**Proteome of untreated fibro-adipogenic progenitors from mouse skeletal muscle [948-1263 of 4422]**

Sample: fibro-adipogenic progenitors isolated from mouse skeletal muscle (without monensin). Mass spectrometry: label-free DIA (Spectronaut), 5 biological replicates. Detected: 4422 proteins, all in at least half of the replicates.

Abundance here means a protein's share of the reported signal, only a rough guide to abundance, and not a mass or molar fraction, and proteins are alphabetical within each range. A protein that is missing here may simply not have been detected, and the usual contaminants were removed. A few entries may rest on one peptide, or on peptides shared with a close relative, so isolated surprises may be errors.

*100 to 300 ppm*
AP2-associated protein kinase 1 (Aak1); 3-ketoacyl-CoA thiolase A, peroxisomal (Acaa1a); 3-ketoacyl-CoA thiolase, mitochondrial (Acaa2); Medium-chain specific acyl-CoA dehydrogenase, mitochondrial (Acadm); Very long-chain specific acyl-CoA dehydrogenase, mitochondrial (Acadvl); Golgi resident protein GCP60 (Acbd3); Low molecular weight phosphotyrosine protein phosphatase (Acp1); Disintegrin and metalloproteinase domain-containing protein 9 (Adam9); Aldo-keto reductase family 1 member C18 (Akr1c18); Retinaldehyde dehydrogenase 3 (Aldh1a3); Cytosolic 10-formyltetrahydrofolate dehydrogenase (Aldh1l1); Mitochondrial 10-formyltetrahydrofolate dehydrogenase (Aldh1l2); Aldehyde dehydrogenase family 3 member A2 (Aldh3a2); 4-trimethylaminobutyraldehyde dehydrogenase (Aldh9a1); AMP deaminase 2 (Ampd2); Acidic leucine-rich nuclear phosphoprotein 32 family member E (Anp32e); Annexin A8 (Anxa8); Amine oxidase [copper-containing] 3 (Aoc3); AP-2 complex subunit alpha-1 (Ap2a1); AP-3 complex subunit sigma-1 (Ap3s1); Amyloid beta A4 precursor protein-binding family B member 1-interacting protein (Apbb1ip); Apolipoprotein B-100 (Apob); Amyloid-beta precursor protein (App); ADP-ribosylation factor 5 (Arf5); ADP-ribosylation factor GTPase-activating protein 3 (Arfgap3); ADP-ribosylation factor-like protein 1 (Arl1); Ubiquitin-like-conjugating enzyme ATG3 (Atg3); Sarcoplasmic/endoplasmic reticulum calcium ATPase 2 (Atp2a2); ATP synthase F(1) complex subunit epsilon, mitochondrial (Atp5f1e); ATP synthase F(0) complex subunit k, mitochondrial (Atp5mk).
V-type proton ATPase subunit C 1 (Atp6v1c1); V-type proton ATPase subunit F (Atp6v1f); Ataxin-2-like protein (Atxn2l); BAR/IMD domain-containing adapter protein 2 (Baiap2); Bromodomain adjacent to zinc finger domain protein 1A (Baz1a); BCAS3 microtubule associated cell migration factor (Bcas3); Protein bicaudal C homolog 1 (Bicc1); Biliverdin reductase A (Blvra); Bone morphogenetic protein 1 (Bmp1); BMP-binding endothelial regulator protein (Bmper); BolA-like protein 2 (Bola2); Bone marrow stromal antigen 2 (Bst2); Transcription factor BTF3 (Btf3); Mitotic checkpoint protein BUB3 (Bub3); Calcium-binding and coiled-coil domain-containing protein 1 (Calcoco1); Calpain-1 catalytic subunit (Capn1); Calcium-regulated heat stable protein 1 (Carhsp1); Catalase (Cat); Caveolin-1 (Cav1); Chromobox protein homolog 3 (Cbx3); Coiled-coil domain-containing protein 80 (Ccdc80); Endosialin (Cd248); CD81 antigen (Cd81); CD9 antigen (Cd9); Hsp90 co-chaperone Cdc37 (Cdc37); Cadherin-11 (Cdh11); Coiled-coil-helix-coiled-coil-helix domain-containing protein 2 (Chchd2); Chromodomain-helicase-DNA-binding protein 4 (Chd4); Charged multivesicular body protein 3 (Chmp3); Citron Rho-interacting kinase (Cit).
Clathrin interactor 1 (Clint1); CCHC-type zinc finger nucleic acid binding protein (Cnbp); Collagen alpha-2(VI) chain (Col6a2); COP9 signalosome complex subunit 3 (Cops3); Cytochrome c oxidase copper chaperone (Cox17); Copine-1 (Cpne1); Protein disulfide isomerase Creld2 (Creld2); Cysteine and glycine-rich protein 2 (Csrp2); Catenin delta-1 (Ctnnd1); CTP synthase 1 (Ctps1); Cathepsin K (Ctsk); Cytochrome c1, heme protein, mitochondrial (Cyc1); Aspartate--tRNA ligase, cytoplasmic (Dars1); Discoidin domain-containing receptor 2 (Ddr2); Probable ATP-dependent RNA helicase DDX17 (Ddx17); Probable ATP-dependent RNA helicase DDX6 (Ddx6); DENN domain-containing protein 10 (Dennd10); Density-regulated protein (Denr); Dehydrogenase/reductase SDR family member 1 (Dhrs1); DnaJ homolog subfamily A member 1 (Dnaja1); Dynamin-1-like protein (Dnm1l); Dipeptidyl peptidase 3 (Dpp3); Dynein light chain 2, cytoplasmic (Dynll2); Probable rRNA-processing protein EBP2 (Ebna1bp2); Endothelin-converting enzyme 1 (Ece1); Enhancer of mRNA-decapping protein 4 (Edc4); Endothelial differentiation-related factor 1 (Edf1); 116 kDa U5 small nuclear ribonucleoprotein component (Eftud2); Epidermal growth factor receptor (Egfr); EH domain-containing protein 2 (Ehd2).
Eukaryotic translation initiation factor 3 subunit A (Eif3a); Eukaryotic translation initiation factor 3 subunit I (Eif3i); Eukaryotic translation initiation factor 4 gamma 2 (Eif4g2); Elongin-C (Eloc); Emerin (Emd); Beta-enolase (Eno3); ERI1 exoribonuclease 3 (Eri3); Erlin-2 (Erlin2); ERO1-like protein alpha (Ero1a); Fatty acid-binding protein, heart (Fabp3); Protein Noxp20 (Fam114a1); Constitutive coactivator of PPAR-gamma-like protein 1 (FAM120A); Phenylalanine--tRNA ligase beta subunit (Farsb); Ferrochelatase, mitochondrial (Fech); Four and a half LIM domains protein 1 (Fhl1); Mitochondrial fission 1 protein (Fis1); Flotillin-2 (Flot2); Polypeptide N-acetylgalactosaminyltransferase 2 (Galnt2); Trifunctional purine biosynthetic protein adenosine-3 (Gart); Growth arrest-specific protein 1 (Gas1); Glutamate--cysteine ligase catalytic subunit (Gclc); Guanine deaminase (Gda); Rab GDP dissociation inhibitor alpha (Gdi1); Glutamine--fructose-6-phosphate aminotransferase [isomerizing] 1 (Gfpt1); Glutamine--fructose-6-phosphate aminotransferase [isomerizing] 2 (Gfpt2); Vitamin K-dependent gamma-carboxylase (Ggcx); Glutaredoxin-1 (Glrx); Glutaminase kidney isoform, mitochondrial (Gls); GDP-mannose 4,6 dehydratase (Gmds); GMP synthase [glutamine-hydrolyzing] (Gmps).
Golgi reassembly-stacking protein 2 (Gorasp2); Glypican-1 (Gpc1); Glypican-4 (Gpc4); Glypican-6 (Gpc6); Growth factor receptor-bound protein 2 (Grb2); Glycogen synthase kinase-3 beta (Gsk3b); Eukaryotic peptide chain release factor GTP-binding subunit ERF3A (Gspt1); 3-hydroxyisobutyrate dehydrogenase, mitochondrial (Hibadh); High mobility group protein HMG-I/HMG-Y (Hmga1); Heterogeneous nuclear ribonucleoprotein F (Hnrnpf); Heterogeneous nuclear ribonucleoprotein H (Hnrnph1); 11-beta-hydroxysteroid dehydrogenase 1 (Hsd11b1); Peroxisomal multifunctional enzyme type 2 (Hsd17b4); Heat shock protein beta-1 (Hspb1); Isoleucine--tRNA ligase, cytoplasmic (Iars1); Interleukin enhancer-binding factor 3 (Ilf3); Scaffold protein ILK (Ilk); Importin-5 (Ipo5); Iron-responsive element-binding protein 2 (Ireb2); Integrin alpha-V (Itgav); Integral membrane protein 2A (Itm2a); Inosine triphosphate pyrophosphatase (Itpa); Jupiter microtubule associated homolog 1 (Jpt1); Jupiter microtubule associated homolog 2 (Jpt2); Kinesin-like protein KIF23 (Kif23); Importin subunit alpha-1 (Kpna2); Importin subunit alpha-4 (Kpna3); Laminin subunit beta-1 (Lamb1); Laminin subunit gamma-1 (Lamc1); Ragulator complex protein LAMTOR3 (Lamtor3).
Ragulator complex protein LAMTOR5 (Lamtor5); RNA polymerase-associated protein LEO1 (Leo1); Leucyl-cystinyl aminopeptidase (Lnpep); Endoplasmic reticulum junction formation protein lunapark (Lnpk); Lon protease homolog, mitochondrial (Lonp1); Lipoprotein lipase (Lpl); U6 snRNA-associated Sm-like protein LSm2 (Lsm2); U6 snRNA-associated Sm-like protein LSm8 (Lsm8); Lymphocyte antigen 6C1 (Ly6c1); Core histone macro-H2A.1 (Macroh2a1); Alpha-mannosidase 2 (Man2a1); Microtubule-associated protein 1B (Map1b); MAP7 domain-containing protein 1 (Map7d1); Methionine adenosyltransferase 2 subunit beta (Mat2b); 55 kDa erythrocyte membrane protein (Mpp1); 3-mercaptopyruvate sulfurtransferase (Mpst); Large ribosomal subunit protein bL12m (Mrpl12); Male-specific lethal 1 homolog (Msl1); Metallothionein-2 (Mt2); S-methyl-5'-thioadenosine phosphorylase (Mtap); Protein LYRIC (Mtdh); Monofunctional C1-tetrahydrofolate synthase, mitochondrial (Mthfd1l); Matrix-remodeling-associated protein 7 (Mxra7); Matrix remodeling-associated protein 8 (Mxra8); Myosin-10 (Myh10); Myosin-14 (Myh14); Unconventional myosin-Ie (Myo1e); Nicotinamide phosphoribosyltransferase (Nampt); Nuclear autoantigenic sperm protein (Nasp); NADH dehydrogenase [ubiquinone] 1 alpha subcomplex subunit 10, mitochondrial (Ndufa10).
NADH dehydrogenase [ubiquinone] 1 alpha subcomplex subunit 2 (Ndufa2); NADH dehydrogenase [ubiquinone] 1 alpha subcomplex subunit 5 (Ndufa5); NADH dehydrogenase [ubiquinone] 1 alpha subcomplex subunit 6 (Ndufa6); NADH dehydrogenase [ubiquinone] 1 beta subcomplex subunit 10 (Ndufb10); NADH dehydrogenase [ubiquinone] 1 beta subcomplex subunit 11, mitochondrial (Ndufb11); NADH dehydrogenase [ubiquinone] 1 beta subcomplex subunit 4 (Ndufb4); NADH dehydrogenase [ubiquinone] 1 beta subcomplex subunit 5, mitochondrial (Ndufb5); NADH dehydrogenase [ubiquinone] 1 beta subcomplex subunit 9 (Ndufb9); NADH-ubiquinone oxidoreductase 75 kDa subunit, mitochondrial (Ndufs1); NADH dehydrogenase [ubiquinone] iron-sulfur protein 3, mitochondrial (Ndufs3); NADH dehydrogenase [ubiquinone] iron-sulfur protein 4, mitochondrial (Ndufs4); NADH dehydrogenase [ubiquinone] iron-sulfur protein 5 (Ndufs5); NADH dehydrogenase [ubiquinone] iron-sulfur protein 6, mitochondrial (Ndufs6); NADH dehydrogenase [ubiquinone] flavoprotein 2, mitochondrial (Ndufv2); Glycylpeptide N-tetradecanoyltransferase 1 (Nmt1); BOS complex subunit NOMO1 (Nomo1); Nucleolar protein 56 (Nop56); NPC intracellular cholesterol transporter 1 (Npc1); Nucleophosmin (Npm1); Nucleoplasmin-3 (Npm3); Neuroplastin (Nptn); NSFL1 cofactor p47 (Nsfl1c); 5'(3')-deoxyribonucleotidase, cytosolic type (Nt5c); Nuclear ubiquitous casein and cyclin-dependent kinase substrate 1 (Nucks1); Nuclear transport factor 2 (Nutf2); OCIA domain-containing protein 1 (Ociad1); Osteoclast-stimulating factor 1 (Ostf1); Protein kinase C and casein kinase substrate in neurons protein 2 (Pacsin2); Polyadenylate-binding protein-interacting protein 1 (Paip1); PALM2-AKAP2 fusion protein (Pakap).
Bifunctional 3'-phosphoadenosine 5'-phosphosulfate synthase 1 (Papss1); Pyruvate carboxylase, mitochondrial (Pc); 28 kDa heat- and acid-stable phosphoprotein (Pdap1); Pyruvate dehydrogenase E1 component subunit alpha, somatic form, mitochondrial (Pdha1); Prefoldin subunit 6 (Pfdn6); Profilin-2 (Pfn2); Phosphopentomutase (Pgm2); Membrane-associated progesterone receptor component 2 (Pgrmc2); Peptidyl-prolyl cis-trans isomerase NIMA-interacting 4 (Pin4); Phosphatidylinositol transfer protein beta isoform (Pitpnb); Serine/threonine-protein kinase N2 (Pkn2); Perilipin-3 (Plin3); Serine/threonine-protein kinase PLK1 (Plk1); Phospholipid phosphatase 3 (Plpp3); Plexin-B2 (Plxnb2); Serum paraoxonase/lactonase 3 (Pon3); Protein phosphatase 1 regulatory subunit 14B (Ppp1r14b); Phostensin (Ppp1r18); Pre-mRNA-processing factor 19 (Prpf19); Protein PRRC1 (Prrc1); Protein PRRC2C (Prrc2c); Proteasome subunit beta type-2 (Psmb2); Proteasome subunit beta type-3 (Psmb3); Proteasome subunit beta type-4 (Psmb4); 26S proteasome non-ATPase regulatory subunit 9 (Psmd9); Serine/threonine-protein phosphatase 2A activator (Ptpa); Poly(U)-binding-splicing factor PUF60 (Puf60); Uncharacterized protein FLJ45252 homolog (Q6PIU9); Ras-related protein Rab-5A (Rab5a); Ras-related protein Rab-5B (Rab5b).
Ras-related protein Rap-1A (Rap1a); Histone-binding protein RBBP4 (Rbbp4); Serine hydrolase RBBP9 (Rbbp9); RNA-binding protein 14 (Rbm14); RNA-binding motif, single-stranded-interacting protein 1 (Rbms1); GTP-binding protein Rheb (Rheb); Rho-related GTP-binding protein RhoC (Rhoc); Rho-associated protein kinase 2 (Rock2); Ras-related protein R-Ras2 (Rras2); Ribosomal L1 domain-containing protein 1 (Rsl1d1); RNA transcription, translation and transport factor protein (RTRAF); RuvB-like 2 (Ruvbl2); Phosphatidylinositol-3-phosphatase SAC1 (Sacm1l); SR-related and CTD-associated factor 8 (Scaf8); Secretory carrier-associated membrane protein 3 (Scamp3); Sec1 family domain-containing protein 1 (Scfd1); Retinoid-inducible serine carboxypeptidase (Scpep1); Syndecan-4 (Sdc4); Protein SEC13 homolog (Sec13); Protein transport protein Sec61 subunit beta (Sec61b); Translocation protein SEC63 homolog (Sec63); Leukocyte elastase inhibitor A (Serpinb1a); Serpin B8 (Serpinb8); Splicing factor 1 (Sf1); Secreted frizzled-related protein 1 (Sfrp1); SH3 and PX domain-containing protein 2B (Sh3pxd2b); Mitochondrial adenyl nucleotide antiporter SLC25A24 (Slc25a24); Slit homolog 3 protein (Slit3); Nonsense-mediated mRNA decay factor SMG8 (Smg8); Synaptosomal-associated protein 23 (Snap23).
Synaptosomal-associated protein 29 (Snap29); Gamma-synuclein (Sncg); Vacuolar-sorting protein SNF8 (Snf8); U1 small nuclear ribonucleoprotein 70 kDa (Snrnp70); U1 small nuclear ribonucleoprotein A (Snrpa); U2 small nuclear ribonucleoprotein A' (Snrpa1); Sorting nexin-1 (Snx1); Signal peptidase complex subunit 1 (Spcs1); Signal recognition particle subunit SRP68 (Srp68); Signal recognition particle receptor subunit beta (Srprb); Serine/arginine repetitive matrix protein 2 (Srrm2); Single-stranded DNA-binding protein, mitochondrial (Ssbp1); Signal transducer and activator of transcription 3 (Stat3); Nesprin-1 (Syne1); Serine/threonine-protein kinase TAO3 (Taok3); Tax1-binding protein 1 homolog (Tax1bp1); Tax1-binding protein 3 (Tax1bp3); TBC1 domain family member 15 (Tbc1d15); Tubulin-folding cofactor B (Tbcb); Mitochondrial import inner membrane translocase subunit Tim9 (Timm9); Transmembrane 9 superfamily member 2 (Tm9sf2); Transmembrane 9 superfamily member 3 (Tm9sf3); Transmembrane emp24 domain-containing protein 4 (Tmed4); Transmembrane emp24 domain-containing protein 5 (Tmed5); Transmembrane protein 176B (Tmem176b); Tropomodulin-2 (Tmod2); Tropomodulin-3 (Tmod3); Tumor necrosis factor receptor superfamily member 23 (Tnfrsf23); 182 kDa tankyrase-1-binding protein (Tnks1bp1); Toll-interacting protein (Tollip).
Mitochondrial import receptor subunit TOM70 (Tomm70); DNA topoisomerase 1 (Top1); Transformer-2 protein homolog beta (Tra2b); Thioredoxin reductase 1, cytoplasmic (Txnrd1); Ubiquitin-associated protein 2-like (Ubap2l); Ubiquitin-fold modifier-conjugating enzyme 1 (Ufc1); Cytochrome b-c1 complex subunit 1, mitochondrial (Uqcrc1); Cytochrome b-c1 complex subunit 2, mitochondrial (Uqcrc2); Ubiquitin carboxyl-terminal hydrolase 7 (Usp7); Vasorin (Vasn); Vasodilator-stimulated phosphoprotein (Vasp); Vascular cell adhesion protein 1 (Vcam1); Vacuolar protein sorting-associated protein VTA1 homolog (Vta1); Tryptophan--tRNA ligase, cytoplasmic (Wars1); WASH complex subunit 1 (Washc1); WD repeat-containing protein 11 (Wdr11).